## tufB (Elongation factor Tu 2) in Escherichia coli

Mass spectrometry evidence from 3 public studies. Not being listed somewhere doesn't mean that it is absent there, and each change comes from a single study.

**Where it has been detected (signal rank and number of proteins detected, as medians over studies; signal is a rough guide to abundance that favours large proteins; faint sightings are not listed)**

* cultured cells (Escherichia coli with Escherichia virus T7) [#1 of 2700 (1 study)]

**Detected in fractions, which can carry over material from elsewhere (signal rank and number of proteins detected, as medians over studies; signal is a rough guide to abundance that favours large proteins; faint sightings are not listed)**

* cultured cells, OOPS interphase [#11 of 1100 (1 study)]

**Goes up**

* 90 min outgrowth vs stationary phase (0 min) [Escherichia coli K-12 cells growing in LB]: 23-fold (n=2)